Drosophila melanogaster PolD2 (DNA polymerase delta subunit 2)

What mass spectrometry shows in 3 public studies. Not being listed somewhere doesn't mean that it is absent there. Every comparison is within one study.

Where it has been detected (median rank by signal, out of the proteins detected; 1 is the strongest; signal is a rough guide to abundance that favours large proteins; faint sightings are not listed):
- preblastoderm embryo extract; rank 570 of 2500 (1 study)
- testis; rank 3300 of 5700 (1 study)
- S2R+ cells; rank 2900 of 4200 (1 study)